# Arabidopsis thaliana EMB86 Alanine--tRNA ligase, chloroplastic/mitochondrial

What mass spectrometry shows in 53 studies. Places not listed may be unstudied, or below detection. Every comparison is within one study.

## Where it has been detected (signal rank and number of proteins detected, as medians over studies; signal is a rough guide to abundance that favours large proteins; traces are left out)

- leaf epidermis [rank 680 of 3700 (1 study)]
- rosette [rank 640 of 3100 (4 studies, 270 to 810)]
- leaf epidermis (Arabidopsis thaliana with Fusarium graminearum) [rank 720 of 3600 (1 study)]
- leaf [rank 630 of 2500 (15 studies, middle half 430 to 910)]
- shoot [rank 910 of 4400 (5 studies, 590 to 1600)]
- whole plant [rank 1000 of 4500 (4 studies, 560 to 1400)]
- seedling [rank 970 of 4200 (18 studies, middle half 670 to 1400)]
- seedling (Arabidopsis thaliana with Actinacidiphila bryophytorum) [rank 730 of 2400 (1 study)]
- seedling (Arabidopsis thaliana with Actinacidiphila cocklensis) [rank 770 of 2400 (1 study)]
- cultured cells [rank 2500 of 5100 (2 studies, 2400 to 2600)]

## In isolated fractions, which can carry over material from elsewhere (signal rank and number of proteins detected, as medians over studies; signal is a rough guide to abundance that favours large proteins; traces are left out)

- leaf, membranes [rank 180 of 1500 (1 study)]
- leaf, chloroplasts [rank 230 of 1400 (1 study)]
- cotyledon, soluble fraction [rank 290 of 1800 (1 study)]

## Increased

- seedlings of Arabidopsis thaliana Col-0; clpc1 mutant vs wild type: 1.5-fold (n=3)
- whole seedlings of Arabidopsis thaliana Col-0 grown 3 days in the dark; 72 h white light vs 0 h (etiolated): 2.8-fold (n=3)
- whole seedlings of Arabidopsis thaliana Col-0 grown 3 days in the dark; 96 h white light vs 0 h (etiolated): 2.7-fold (n=3)

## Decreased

- seeds of Arabidopsis thaliana accession Cvi-0 vs seeds of Arabidopsis thaliana accession Col-0; Cvi-0 vs Col-0, imbibed seeds, monosomal fraction: 3.4-fold (n=3)
- seeds of Arabidopsis thaliana accession Cvi-0 vs seeds of Arabidopsis thaliana accession Col-0; Cvi-0 vs Col-0, imbibed seeds, polysomal fraction: 3.7-fold (n=3)
- 3-day-old Arabidopsis thaliana seedlings; bpg2 mutant with heterozygous uS10c deletion vs wild type: 6.6-fold (n=3)
- seedlings of Arabidopsis thaliana Col-0; 150 mM NaCl for 2 days vs untreated, in Col-0: 1.6-fold (n=3)
- rof1 rof2 double mutant Arabidopsis thaliana seedlings vs wild-type Arabidopsis thaliana seedlings; rof1 rof2 double mutant vs wild type, both at 22 °C: 1.8-fold (n=3)
- rof1 rof2 double mutant Arabidopsis thaliana seedlings vs wild-type Arabidopsis thaliana seedlings; rof1 rof2 double mutant vs wild type, both after heat acclimation at 37 °C: 2.1-fold (n=3)
- 12-day-old Arabidopsis thaliana seedlings; snap33-1 mutant vs wild type: 1.6-fold (n=3)
- 6-day-old Arabidopsis thaliana Col-0 seedlings; lincomycin vs untreated, in Col-0: 25-fold (n=3)
- 6-day-old Arabidopsis thaliana gun1-102 mutant seedlings; lincomycin vs untreated, in gun1-102 mutant: quantified only in gun1 control (n=3)
- whole Arabidopsis thaliana plants; var1-1 mutant vs wild type, under cold stress at 12 °C: 2.1-fold (n=3)
- Arabidopsis thaliana Col-0 plants; nitrogen starvation vs control with nitrogen: 1.5-fold (n=4)
- Arabidopsis thaliana plants; carbon starvation vs control with carbon, in atg5 knockout: 1.6-fold (n=4)
- Arabidopsis thaliana plants; nitrogen starvation vs control with nitrogen, in atg5 knockout: 2.1-fold (n=4)
- Arabidopsis thaliana plants; carbon starvation vs control with carbon, in atg7 knockout: 1.5-fold (n=4); this study has 2 more such comparisons

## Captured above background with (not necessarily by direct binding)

- anti-GFP pull-downs from three-week-old Arabidopsis thaliana plants; SWP73A-YFP pull-down vs YFP-only control: 7.6-fold (n=6)
- anti-GFP pull-downs from three-week-old Arabidopsis thaliana plants; SWP73B-YFP pull-down vs YFP-only control: 6.6-fold (n=6)
- anti-GFP pull-downs from three-week-old Arabidopsis thaliana plants; SWI3D-YFP pull-down vs YFP-only control: 3.9-fold (n=3)